FBXW8 F-box/WD repeat-containing protein 8 in Homo sapiens [Q8N3Y1]

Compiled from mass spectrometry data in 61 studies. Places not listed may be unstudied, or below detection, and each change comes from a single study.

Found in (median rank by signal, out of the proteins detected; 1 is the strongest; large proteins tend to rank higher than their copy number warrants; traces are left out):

  IMR-90 cells: rank 2800 of 7500 (1 study)
  bone marrow mesenchymal stem cells: rank 2200 of 4000 (1 study)
  soleus muscle: rank 3000 of 5800 (1 study)
  cardiac organoids: rank 3300 of 6600 (1 study)
  MRC-5 cells (Homo sapiens with Simian adenovirus Y25 with Severe acute respiratory syndrome coronavirus 2): rank 3500 of 5900 (1 study)
  MRC-5 cells: rank 3600 of 5900 (1 study)
  retinal pigment epithelium: rank 4000 of 7100 (1 study)
  K562 cells: rank 3800 of 5800 (1 study)
  lentoid bodies: rank 4700 of 8700 (1 study)
  Flp-In T-REx 293 cells: rank 4600 of 8300 (1 study)
  iPSC-derived midbrain progenitor cells: rank 4200 of 6700 (1 study)
  granulosa cells: rank 3900 of 5700 (1 study)
  HEK293 cells: rank 4900 of 8700 (3 studies, 3900 to 6000)
  skin tumor: rank 4400 of 6500 (1 study)
  HepG2 cells: rank 4900 of 8100 (4 studies, 3900 to 6700)
  TIG-3 cells: rank 4500 of 6700 (1 study)
  thoracic aorta: rank 4500 of 6800 (1 study)
  iPSC-derived dopaminergic neurons: rank 5200 of 8800 (1 study)
  HFFF-TERT fibroblasts: rank 4700 of 7000 (1 study)
  melanoma cells: rank 4900 of 7400 (1 study)
  MCF7 cells: rank 5400 of 8900 (1 study)
  MDA-MB-231 cells: rank 5500 of 9400 (1 study)
  LS180 cells: rank 6000 of 11000 (1 study)
  articular chondrocytes: rank 4900 of 7200 (1 study)
  1BR3-hTERT cells: rank 5100 of 7400 (1 study)
  1321N1 cells: rank 6500 of 11000 (1 study)
  HEK293 Flp-In cells: rank 5700 of 8400 (1 study)
  iPSC-derived neural cells: rank 5700 of 8300 (1 study)
  T-REx-293 cells: rank 6100 of 8900 (1 study)
  Mast97 cells: rank 6000 of 8700 (1 study)
  HAP1 cells: rank 5900 of 8500 (3 studies, 5300 to 6600)
  Huh7 cells: rank 6700 of 11000 (1 study)
  kidney tubular epithelial cells: rank 6200 of 9200 (1 study)
  SK-MEL-28 cells: rank 7000 of 11000 (1 study)
  MDA-MB-468 cells: rank 7000 of 11000 (1 study)
  iPSC-derived cardiomyocytes: rank 7400 of 11000 (1 study)
  HCT116 cells: rank 7300 of 11000 (1 study)

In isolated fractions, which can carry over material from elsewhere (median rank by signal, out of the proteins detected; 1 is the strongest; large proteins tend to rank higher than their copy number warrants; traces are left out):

  angular gyrus, sarkosyl-insoluble fraction: rank 940 of 4000 (1 study)

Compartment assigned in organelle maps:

  cytosol: U2OS cells, NCI-H727 cells, HEK293 cells
  cytosol, including cytoskeleton: HCC827 cells, MCF7 cells

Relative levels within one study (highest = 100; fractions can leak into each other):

  CAL-51 cells 100, HCC1419 cells 78, BT-20 cells 72, MDA-MB-157 cells 71, down to SUM149PT cells 54
  Kasumi-2 cells 100, REH cells 76, ALL-PO cells 76, KOPN-8 cells 75, down to MOLT-16 cells 42

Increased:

  human A431 epidermoid carcinoma cells; gefitinib (48 h) vs untreated, both with control siRNA: 1.3x (n=3)
  embryoid bodies differentiated from human HS980 embryonic stem cells vs human HS980 embryonic stem cells; embryoid body differentiation vs undifferentiated stem cells: 1.3x (n=3)
  human HFFF-TERT fibroblasts; MG132 (from 2 h after infection) vs no MG132, in vaccinia virus infection at 12 h: 1.4x (n=3)
  H9 human embryonic stem cells differentiating into induced neurons by NGN2 induction; day 2 vs day 0 of neuronal differentiation: 1.5x (n=2)
  H9 human embryonic stem cells differentiating into induced neurons by NGN2 induction; day 4 vs day 0 of neuronal differentiation: 1.5x (n=2)
  H9 human embryonic stem cells differentiating into induced neurons by NGN2 induction; day 6 vs day 0 of neuronal differentiation: 1.6x (n=2)
  H9 human embryonic stem cells differentiating into induced neurons by NGN2 induction; day 8 vs day 0 of neuronal differentiation: 1.9x (n=2); this study has 2 more such comparisons
  human iPSC-derived cells carrying doxycycline-inducible NGN2, cultured feeder-free; day 14 of neuronal induction vs undifferentiated iPSCs: 1.8x (n=3)
  human induced pluripotent stem cells differentiated into keratinocytes in culture; day 17 of differentiation vs day 0: 3.1x (n=5)
  human KOLF2.1J iPSCs differentiated into neurons in culture; day 3 of neuronal differentiation vs undifferentiated iPSCs: 2.1x (n=5)
  human KOLF2.1J iPSCs differentiated into neurons in culture; day 7 of neuronal differentiation vs undifferentiated iPSCs: 3.3x (n=5)
  human KOLF2.1J iPSCs differentiated into neurons in culture; day 10 of neuronal differentiation vs undifferentiated iPSCs: 2.1x (n=5)
  human KOLF2.1J iPSCs differentiated into neurons in culture; day 14 of neuronal differentiation vs undifferentiated iPSCs: 3.1x (n=5)
  human KOLF2.1J iPSCs differentiated into neurons in culture; day 21 of neuronal differentiation vs undifferentiated iPSCs: 4.1x (n=5)
  immortalized human KM155C25 skeletal muscle satellite cells; differentiation day 3 (72 h) vs proliferating myoblasts (day -1): 1.5x (n=3)
  immortalized human KM155C25 skeletal muscle satellite cells; differentiation day 4 (96 h) vs proliferating myoblasts (day -1): 1.8x (n=3)
  human MCF7 breast cancer cells; long-term estrogen deprivation vs parental regular medium: 3.4x (n=3)
  human ReNcell neural stem cells differentiated into neurons; day 8 vs day 0 of neuronal induction, 2D culture: 1.5x (n=2)

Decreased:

  human A549-ACE2 cells; SARS-CoV-2 infection (24 h) vs uninfected: 1.4x (n=2)
  surgically resected breast tissue from patients with triple-negative breast cancer; triple-negative breast tumor vs matched adjacent non-tumor tissue: 1.7x (n=9)
  crude chromatin fraction of human HEK293 cells; heat shock vs control: 1.6x (n=3)
  human HEK293T cells; chronic heat stress 39 °C for 1 day vs 37 °C, Hsp90α knockout: 2.4x (n=3)
  human HEK293T cells; chronic heat stress 39 °C for 1 day vs 37 °C, Hsp90β knockout: 2.2x (n=3)
  proliferative early-passage human IMR90 lung fibroblasts; DMAG-17 (3 days) vs untreated: 2x (n=3)
  proliferative early-passage human IMR90 lung fibroblasts; hydrogen peroxide (2 h, lysed 24 h later) vs untreated: 1.6x (n=3)
  human hiPSC-derived Ngn2-induced neurons vs human hiPSCs; Ngn2-induced neurons (18 days) vs hiPSCs: 3.5x (n=2)
  human induced pluripotent stem cells 201B7 vs human dermal fibroblasts HDF1388 in culture; iPSC 201B7 vs parental dermal fibroblasts: 1.5x (n=3)
  human SH-SY5Y neuroblastoma cells; differentiation for 10 days vs undifferentiated, wild type: 1.6x (n=3)
  human UM-Chor1 chordoma cells expressing Cas9; TBXT-inhibiting DARPin D4 vs control DARPin E3_5, both with IGFBP3 knockout: 2x (n=3)

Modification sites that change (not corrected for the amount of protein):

  S83 phosphorylation (Q8N3Y1): human NCI-H358 lung cancer cells; MRTX1257 (72 h) vs DMSO: 2.7x higher (n=4)
  S83 phosphorylation (Q8N3Y1): human SW837 colorectal cancer cells; MRTX1257 (72 h) vs DMSO: 1.5x higher (n=4)